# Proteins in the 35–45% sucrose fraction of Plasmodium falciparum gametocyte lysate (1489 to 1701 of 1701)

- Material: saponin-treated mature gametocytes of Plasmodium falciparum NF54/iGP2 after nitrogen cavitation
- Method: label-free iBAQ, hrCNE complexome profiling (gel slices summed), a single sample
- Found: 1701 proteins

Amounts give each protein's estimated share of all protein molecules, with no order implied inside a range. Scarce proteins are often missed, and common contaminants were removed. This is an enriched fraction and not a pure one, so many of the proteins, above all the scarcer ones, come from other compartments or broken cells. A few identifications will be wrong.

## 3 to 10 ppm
PF3D7_0322000 (Peptidyl-prolyl cis-trans isomerase) [Q76NN7]; PF3D7_0323100 (Rab-GAP TBC domain-containing protein) [O97299]; PF3D7_0501200 (Parasite-infected erythrocyte surface protein) [Q8I488]; PF3D7_0610500 (Aminoacyl-tRNA hydrolase) [C6KSV1]; PF3D7_0627800 (Acetyl-CoA synthetase, putative) [C6KTB4]; PF3D7_0710200 (Uncharacterized protein) [Q8IBY8]; PF3D7_0720700 (Phosphoinositide-binding protein, putative) [Q8IBP4]; PF3D7_0804900 (GTPase-activating protein, putative) [Q8IAP4]; PF3D7_0920700 (CRAL/TRIO domain-containing protein, putative) [Q8I2U6]; PF3D7_1035300 (Glutamate-rich protein GLURP) [Q8IJ56]; PF3D7_1244100 (N-alpha-acetyltransferase 15, NatA auxiliary subunit, putative) [Q8I4Y9]; PF3D7_1429000 (Protein archease, putative) [Q8ILH4]; PF3D7_1452800 (Uncharacterized protein) [Q8IKU8]; RPL37A (Large ribosomal subunit protein eL43) [O96184].

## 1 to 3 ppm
APE1 (DNA-(apurinic or apyrimidinic site) endonuclease) [O97240]; ARG (Arginase) [Q8I384]; CSP (Circumsporozoite protein) [Q7K740]; CyRPA (Cysteine-rich protective antigen) [Q8IFM8]; PF07_0047 (Putative cell division cycle ATPase) [P46468]; PF14_0366 (DNA primase small subunit) [Q7KQM1]; PF3D7_0104500 (Uncharacterized protein) [Q8I294]; PF3D7_0201900 (Erythrocyte membrane protein 3) [O96124]; PF3D7_0203400 (Microtubule-associated protein Jupiter) [Q8I668].
PF3D7_0209100 (Patatin-like phospholipase, putative) [O96176]; PF3D7_0209200 (Exosome complex component MTR3, putative) [O96177]; PF3D7_0218100 (Uncharacterized protein) [O96261]; PF3D7_0302900 (Exportin-1, putative) [O77312]; PF3D7_0310800 (Uncharacterized protein) [O77359]; PF3D7_0312300 (26S proteasome regulatory subunit RPN12, putative) [O77345]; PF3D7_0313600 (Uncharacterized protein) [O77337]; PF3D7_0321400 (Protein kinase, putative) [C0H482]; PF3D7_0409600 (Replication protein A1, large subunit) [Q9U0J0].
PF3D7_0416500 (Repressor of RNA polymerase III transcription MAF1) [Q8I1S2]; PF3D7_0417300 (LETM1-like protein, putative) [Q8I1R5]; PF3D7_0505400 (Uncharacterized protein) [Q8I448]; PF3D7_0505900 (Mediator of RNA polymerase II transcription subunit 11, putative) [C0H4C7]; PF3D7_0509400 (DNA-directed RNA polymerase) [Q8I410]; PF3D7_0512700 (Orotate phosphoribosyltransferase) [Q8I3Y0]; PF3D7_0521700 (DEAD box protein 1) [Q8I3P6]; PF3D7_0525400 (7-helix-1 protein) [Q8I3L1]; PF3D7_0525800 (Inner membrane complex protein 1g, putative) [Q8I3K7].
PF3D7_0602200 (MYND-type zinc finger protein, putative) [C6KSM2]; PF3D7_0603200 (Mitochondrial chaperone BCS1, putative) [C6KSN2]; PF3D7_0606500 (Polypyrimidine tract-binding protein, putative) [C6KSR3]; PF3D7_0619200 (Uncharacterized protein) [C6KT32]; PF3D7_0630600 (DUF4205 domain-containing protein) [C6KTE1]; PF3D7_0704300 (Uncharacterized protein) [A0A143ZVW7]; PF3D7_0709200 (Glutaredoxin-like protein) [Q8IBZ7]; PF3D7_0716000 (RNA-binding protein, putative) [Q8IBU0]; PF3D7_0717400 (Queuine tRNA-ribosyltransferase, putative) [Q8IBS6].
PF3D7_0726400 (Uncharacterized protein) [C0H4P4]; PF3D7_0726500 (Ubiquitin carboxyl-terminal hydrolase, putative) [Q8IBJ1]; PF3D7_0806300 (Ferlin-like protein, putative) [C0H4S2]; PF3D7_0816500 (Small heat shock protein HSP20, putative) [Q8IB02]; PF3D7_0824800 (Uncharacterized protein) [Q8IB82]; PF3D7_0831600 (Cytoadherence linked asexual protein 8) [A0A143ZVM1]; PF3D7_0903400 (ATP-dependent RNA helicase DDX60, putative) [Q8I3B4]; PF3D7_0903500 (Nucleoporin NUP138, putative) [Q8I3B3]; PF3D7_0915200 (Ribonuclease H2 subunit C, putative) [Q8I300].
PF3D7_0931400 (PUB domain-containing protein, putative) [C0H579]; PF3D7_0933200 (Calcyclin-binding protein, putative) [C0H586]; PF3D7_0936300 (Ring-exported protein 3) [Q8I2F7]; PF3D7_1001700 (PRESAN domain-containing protein) [Q8IK19]; PF3D7_1004400 (RNA-binding protein, putative) [Q8IJZ3]; PF3D7_1006700 (Uncharacterized protein) [Q8IJX4]; PF3D7_1008500 (Protein GPR89, putative) [Q8IJV9]; PF3D7_1017100 (Rhoptry neck protein 12) [Q8IJM8]; PF3D7_1032800 (Protein phosphatase 1 regulatory subunit 7) [C6S3E1].
PF3D7_1107400 (DNA repair protein RAD51 homolog) [Q8IIS8]; PF3D7_1108100 (Uncharacterized protein) [Q8IIS1]; PF3D7_1110100 (C2 domain-containing protein) [A0A143ZYA8]; PF3D7_1120400 (Alpha/beta hydrolase fold domain containing protein, putative) [Q8IIG3]; PF3D7_1122400 (Uncharacterized protein) [Q8IIE2]; PF3D7_1123100 (Calcium-dependent protein kinase 7) [Q8IID2]; PF3D7_1139500.1 (AAA family ATPase, putative) [Q8IHX1]; PF3D7_1141700 (OTU domain-containing protein, putative) [Q8IHU8]; PF3D7_1144500 (SUMO-activating enzyme subunit 1) [Q8IHS2].
PF3D7_1200700 (Acyl-CoA synthetase) [Q8I638]; PF3D7_1209400 (Probable cytosolic iron-sulfur protein assembly protein CIAO1 homolog) [Q8I5V5]; PF3D7_1213400 (Kelch domain-containing protein, putative) [Q8I5S1]; PF3D7_1218200 (Symplekin_C domain-containing protein) [Q8I5M6]; PF3D7_1224500 (Histone chaperone ASF1, putative) [Q8I5H2]; PF3D7_1228900 (Uncharacterized protein) [Q8I5C9]; PF3D7_1233400 (Uncharacterized protein) [A0A144A1C7]; PF3D7_1233600 (Asparagine and aspartate rich protein 1) [Q8I586]; PF3D7_1236600 (p25-alpha family protein, putative) [Q8I557].
PF3D7_1237000 (SUMO-activating enzyme subunit) [Q8I553]; PF3D7_1237100 (Uncharacterized protein) [Q8I552]; PF3D7_1239700 (ATP-dependent zinc metalloprotease FTSH 1) [Q8I526]; PF3D7_1242600 (Protein farnesyltransferase subunit alpha) [Q8I503]; PF3D7_1305300 (Translational activator GCN1, putative) [C0H5A0]; PF3D7_1307200 (DnaJ protein, putative) [Q8IEP3]; PF3D7_1311200 (Alternative splicing regulator, putative) [Q8IEK5]; PF3D7_1324800 (Dihydrofolate synthase/folylpolyglutamate synthase) [Q8IE69]; PF3D7_1329300 (Chromatin assembly factor 1 subunit B, putative) [Q8IE52].
PF3D7_1329700 (Apicoplast calcium binding protein 1) [A0A5K1K8W4]; PF3D7_1334400 (MSP7-like protein) [Q8IDY4]; PF3D7_1335900 (Thrombospondin-related anonymous protein) [Q76NM2]; PF3D7_1342500 (Sporozoite protein essential for cell traversal) [Q8IDR4]; PF3D7_1343300 (CDT1-like protein, putative) [A0A5K1K996]; PF3D7_1355900 (RWD domain-containing protein, putative) [Q8IDE3]; PF3D7_1356100 (Uncharacterized protein) [Q8IDE1]; PF3D7_1366300 (Uncharacterized protein) [A0A5K1K933]; PF3D7_1369400 (Uncharacterized protein) [C0H5L6].
PF3D7_1406600 (ATP-dependent Clp protease regulatory subunit ClpC) [Q8IM28]; PF3D7_1407100 (rRNA 2-O-methyltransferase fibrillarin, putative) [Q8IM23]; PF3D7_1408700 (ubiquitinyl hydrolase 1) [Q8IM09]; PF3D7_1412100 (Mini-chromosome maintenance complex-binding protein, putative) [Q8ILX3]; PF3D7_1415300 (RNA-binding protein Nova-1, putative) [Q8ILU3]; PF3D7_1416600 (Uncharacterized protein) [Q8ILS9]; PF3D7_1427300 (t-SNARE coiled-coil homology domain-containing protein) [Q8ILJ1]; PF3D7_1441100 (KS1 protein) [Q8IL59]; PF3D7_1441700 (Mitochondrial inner membrane protease ATP23, putative) [Q8IL53].
PF3D7_1463200 (Replication factor C subunit 3, putative) [Q8IKK4]; PF3D7_1463900 (EF-hand calcium-binding domain-containing protein, putative) [Q8IKJ8]; PF3D7_1464500 (Uncharacterized protein) [Q8IKJ2]; PF3D7_1468900 (Zinc finger protein, putative) [Q8IKE8]; PF3D7_1472200 (Histone deacetylase, putative) [A0A144A4T0]; PF3D7_1476300 (PRESAN domain-containing protein) [Q8IK74]; PF3D7_1476800 (Lysophospholipase, putative) [Q8IK68]; PFC0810c (Uncharacterized protein PFC0810c) [O77374]; TRX2 (Thioredoxin 2) [Q8IDP4].

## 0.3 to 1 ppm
Clp (Clp (C) protein) [Q25823]; DTD (D-aminoacyl-tRNA deacylase) [Q8IIS0]; DXR (1-deoxy-D-xylulose 5-phosphate reductoisomerase, apicoplastic) [Q8IKG4]; PF14_0322 (Queuine tRNA-ribosyltransferase-like protein) [Q8ILC2]; PF36 (Sporozoite surface protein P36) [Q8I1Y5]; PF3D7_0206900.2 (Merozoite surface protein 5) [C6S3B2]; PF3D7_0212500 (Uncharacterized protein) [O96205]; PF3D7_0405400 (Pre-mRNA-processing-splicing factor 8, putative) [Q8I1X5]; PF3D7_0408600 (Sporozoite invasion-associated protein 1) [Q9U0K0]; PF3D7_0422500 (Pre-mRNA-splicing helicase BRR2, putative) [Q8IFP1]; PF3D7_0501400 (Interspersed repeat antigen) [Q8I486]; PF3D7_0610900 (Transcription elongation factor SPT5, putative) [C6KSV4]; PF3D7_0618700 (Trafficking protein particle complex subunit 6A, putative) [C6KT27]; PF3D7_0625400 (Uncharacterized protein) [C6KT90]; PF3D7_0630500 (Ribosome biogenesis protein YTM1, putative) [C6KTE0]; PF3D7_0704600 (E3 ubiquitin-protein ligase) [C0H4K6]; PF3D7_0801000 (PRESAN domain-containing protein) [Q8IAK9]; PF3D7_0804800 (Peptidyl-prolyl cis-trans isomerase) [Q8I6S4]; PF3D7_0812300 (Sporozoite surface protein 3, putative) [Q8IAV9]; PF3D7_0822800 (U5 small nuclear ribonucleoprotein 40 kDa protein, putative) [C0H4X1]; PF3D7_0832200.1 (PRESAN domain-containing protein) [A0A143ZWT9]; PF3D7_0902800 (Serine repeat antigen 9) [Q8I3C0]; PF3D7_0919500 (Major facilitator superfamily domain-containing protein, putative) [Q8I2V8]; PF3D7_0919800 (TLD domain-containing protein) [Q8I2V5]; PF3D7_0922100 (Ubiquitin-like protein, putative) [Q8I2T2]; PF3D7_1003600 (Inner membrane complex protein 1c, putative) [Q8IK01]; PF3D7_1009000 (Diphthine methyl ester synthase) [Q8IJV5]; PF3D7_1014100 (Merozoite surface protein MSA180) [Q8IJQ4]; PF3D7_1021100 (Uncharacterized protein) [Q8IJJ2]; PF3D7_1031200 (MORN repeat-containing protein 1) [Q8IJ93].
PF3D7_1037500 (Dynamin-like protein) [Q8IJ32]; PF3D7_1038400 (Gametocyte-specific protein) [Q8I6U6]; PF3D7_1104300 (Uncharacterized protein) [Q8IIV9]; PF3D7_1107800 (AP2 domain transcription factor, putative) [Q8IIS4]; PF3D7_1113900 (Mitogen-activated protein kinase) [Q7KQK7]; PF3D7_1118400 (Haloacid dehalogenase-like hydrolase, putative) [Q8III4]; PF3D7_1133900 (Uncharacterized protein) [Q8II26]; PF3D7_1135100 (Protein phosphatase PPM8, putative) [Q8II13]; PF3D7_1136000 (Uncharacterized protein) [Q8II04]; PF3D7_1142700 (Methyltransferase, putative) [Q8IHT8]; PF3D7_1143800 (Oocyst capsule protein Cap93, putative) [Q8IHS7]; PF3D7_1201500 (GPN-loop GTPase 1) [Q8I630]; PF3D7_1225700 (VAC14 domain-containing protein, putative) [Q8I5G0]; PF3D7_1235900 (Pre-mRNA-splicing factor SYF1, putative) [A0A144A2S8]; PF3D7_1239200 (AP2 domain transcription factor, putative) [Q8I531]; PF3D7_1241200 (Uncharacterized protein) [Q8I517]; PF3D7_1306500 (MORN repeat protein, putative) [C0H5A3]; PF3D7_1311400 (AP-1 complex subunit mu-1) [Q8IEK4]; PF3D7_1315400 (Zinc finger (CCCH type) protein, putative) [A0A5K1K8E3]; PF3D7_1322200 (TOG domain-containing protein) [A0A5K1K9E8]; PF3D7_1328500 (Alpha/beta-hydrolase, putative) [A0A5K1K859]; PF3D7_1334500 (MSP7-like protein) [Q8IDY3]; PF3D7_1348600 (Uncharacterized protein) [A0A5K1K8Z2]; PF3D7_1352400 (Uncharacterized protein) [A0A5K1K907]; PF3D7_1369600 (Uncharacterized protein) [A0A5K1K942]; PF3D7_1401600 (PRESAN domain-containing protein) [Q8IM73]; PF3D7_1423300 (Serine/threonine-protein phosphatase) [Q8ILL9]; PF3D7_1433500 (DNA topoisomerase 2) [Q8ILC8]; PF3D7_1456700 (Armadillo repeat protein) [Q8IKR2]; rps4 (Rps4 protein) [Q25804].
SufD (Iron-sulfur cluster assembly protein SufD) [Q8IIW9].

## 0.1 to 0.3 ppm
PF13_0277 (Uncharacterized protein PF13_0277) [Q8IDG7]; PF3D7_0313800 (Uncharacterized protein) [C0H472]; PF3D7_0314700 (RING finger protein RNF1) [O97260]; PF3D7_0401800 (PRESAN domain-containing protein) [Q8I207]; PF3D7_0504000 (Cation transporting P-ATPase) [Q8I461]; PF3D7_0605600 (Nucleoside diphosphate kinase, putative) [C6KSQ4]; PF3D7_0619700 (F-box domain-containing protein) [C6KT37]; PF3D7_0702300 (Sporozoite threonine and asparagine-rich protein) [Q8IC44]; PF3D7_0706500 (Uncharacterized protein) [C0H4L6]; PF3D7_0909700 (FHA domain protein, putative) [Q8I355]; PF3D7_0927000 (HSP90 co-chaperone p23) [Q8I2N9]; PF3D7_1012700 (Protein-serine/threonine phosphatase) [Q8IJR8]; PF3D7_1019000 (Eukaryotic translation initiation factor subunit eIF2A, putative) [Q8IJL2]; PF3D7_1030600 (Probable tRNA N6-adenosine threonylcarbamoyltransferase) [Q8IJ99]; PF3D7_1034000 (Sec1 family protein, putative) [Q8IJ69]; PF3D7_1110400 (RNA-binding protein, putative) [Q8IIQ7]; PF3D7_1119600 (ATP-dependent zinc metalloprotease FTSH, putative) [Q8IIH1]; PF3D7_1242000 (Sulfhydryl oxidase) [Q8I509]; PF3D7_1304200.2 (Magnesium transporter) [C0H599]; PF3D7_1344300 (Zinc finger protein, putative) [C0H5H1]; PF3D7_1348700 (Cilia- and flagella-associated protein 52) [A0A5K1K923]; PF3D7_1371800 (Uncharacterized protein) [A0A146M1M7]; PF3D7_1474000 (Uncharacterized protein) [Q8IK98]; PF52 (Sporozoite surface protein P36p) [Q8I1Y4]; PIP5K (Phosphatidylinositol 4-phosphate 5-kinase) [Q8I239].

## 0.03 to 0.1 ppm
PF3D7_0606600 (WD repeat-containing protein) [C6KSR4]; PF3D7_0709300 (Mediator of RNA polymerase II transcription subunit 14) [Q8IBZ6]; PF3D7_1202600 (Ribosome quality control complex subunit 2) [A0A144A0J9]; PF3D7_1301600 (Erythrocyte binding antigen-140) [Q76NM5]; RH2b (Reticulocyte-binding protein homolog 2b) [C0H5F4].